# Proteins co-purified with the circular RNA cZNF292 from human umbilical vein endothelial cell lysate

cZNF292 is a circular RNA, a covalently closed transcript made by back-splicing of the ZNF292 gene, and is reported to respond to hypoxia and to support angiogenic behaviour of endothelial cells. Lysates of cultured human umbilical vein endothelial cells were briefly treated with RNase R to thin out linear RNAs. cZNF292 was then captured with a biotinylated 2'-O-methyl antisense probe and compared with a capture using a non-targeting control probe. No cross-linking was used, and washes were gentle, so some associations may have formed in the lysate after the cells were broken.

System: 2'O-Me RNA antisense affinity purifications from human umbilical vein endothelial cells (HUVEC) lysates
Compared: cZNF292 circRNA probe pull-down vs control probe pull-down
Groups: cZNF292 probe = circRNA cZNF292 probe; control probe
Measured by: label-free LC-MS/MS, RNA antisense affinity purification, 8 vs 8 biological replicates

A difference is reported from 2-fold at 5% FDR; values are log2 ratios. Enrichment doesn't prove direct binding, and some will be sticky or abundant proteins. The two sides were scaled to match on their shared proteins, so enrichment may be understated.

Of 777 proteins compared, 39 were enriched.

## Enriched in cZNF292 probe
HNRNPH3 Heterogeneous nuclear ribonucleoprotein H3 | +7.1
HNRNPDL Heterogeneous nuclear ribonucleoprotein D-like | +5.6
GRSF1 G-rich sequence factor 1 | +5.5
HNRNPH1 Heterogeneous nuclear ribonucleoprotein H | +4.7
U2AF1/U2AF1L4 Splicing factor U2AF 35 kDa subunit | +4.1
HNRNPF Heterogeneous nuclear ribonucleoprotein F | +4.0
U2AF2 Splicing factor U2AF 65 kDa subunit | +3.5
HNRNPH2 Heterogeneous nuclear ribonucleoprotein H2 | +3.5
FUS RNA-binding protein FUS | +3.1
DNAJC10 DnaJ homolog subfamily C member 10 | +3.0
HNRNPD Heterogeneous nuclear ribonucleoprotein D0 | +2.9
TIAL1 Nucleolysin TIAR | +2.9
LSM11 U7 snRNA-associated Sm-like protein LSm11 | +2.9
EWSR1 RNA-binding protein EWS | +2.8
RPP38 Ribonuclease P protein subunit p38 | +2.7
POP1 Ribonucleases P/MRP protein subunit POP1 | +2.5
ZC3HAV1 Zinc finger CCCH-type antiviral protein 1 | +2.2
LSM10 U7 snRNA-associated Sm-like protein LSm10 | +2.1
DAZAP1 DAZ-associated protein 1 | +2.0
HNRNPAB Heterogeneous nuclear ribonucleoprotein A/B | +2.0
SUB1 Activated RNA polymerase II transcriptional coactivator p15 | +2.0
SF1 Splicing factor 1 | +1.8
PLOD1 Procollagen-lysine,2-oxoglutarate 5-dioxygenase 1 | +1.7
BOP1 Ribosome biogenesis protein BOP1 | +1.7
RPP30 Ribonuclease P protein subunit p30 | +1.6
FAM98A Protein FAM98A | +1.5
COLGALT1 Procollagen galactosyltransferase 1 | +1.4
RTCB RNA-splicing ligase RtcB homolog | +1.3
ASPH Aspartyl/asparaginyl beta-hydroxylase | +1.2
ELAVL1 ELAV-like protein 1 | +1.2
DDX1 ATP-dependent RNA helicase DDX1 | +1.1
DHX57 Putative ATP-dependent RNA helicase DHX57 | +1.1
MRPS22 Small ribosomal subunit protein mS22 | +1.1
MSI2 RNA-binding protein Musashi homolog 2 | +1.1
PXDN Peroxidasin homolog | +1.1
RPS28 Small ribosomal subunit protein eS28 | +1.1
PUM3 Pumilio homolog 3 | +1.0

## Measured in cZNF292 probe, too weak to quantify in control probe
NUDT16L1 Tudor-interacting repair regulator protein | 8/8 replicates
POP5 Ribonuclease P/MRP protein subunit POP5 | 7/8 replicates

The strongest enrichment is for the hnRNP H/F family (HNRNPH1, H2, H3 and HNRNPF), HNRNPDL and GRSF1; the H/F proteins and GRSF1 recognise G-rich RNA sequences. Alongside them are splicing factors such as U2AF1, U2AF2 and SF1 and the FET proteins FUS and EWSR1. Subunits of RNase P/MRP (POP1, POP5, RPP30, RPP38) and the U7 snRNP proteins LSM10 and LSM11 also rise, which may reflect their own RNAs being co-captured by the probe rather than direct binding to cZNF292. Endoplasmic reticulum lumen enzymes such as PLOD1, COLGALT1 and ASPH are unlikely to meet a circRNA inside intact cells.